Iqcd (Dynein regulatory complex protein 10), Rattus norvegicus [Q5XIR6]

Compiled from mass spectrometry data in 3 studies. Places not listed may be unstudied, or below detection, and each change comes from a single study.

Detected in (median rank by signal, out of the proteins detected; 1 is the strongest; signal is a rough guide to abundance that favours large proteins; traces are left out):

testis — #1500 of 2900 (2 studies, 1400 to 1600)
spermatids — #2600 of 4200 (1 study)
spermatocytes — #2900 of 4300 (1 study)

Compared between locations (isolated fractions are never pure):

testis vs liver, both fresh frozen — Rattus norvegicus — 2.4x lower (n=4)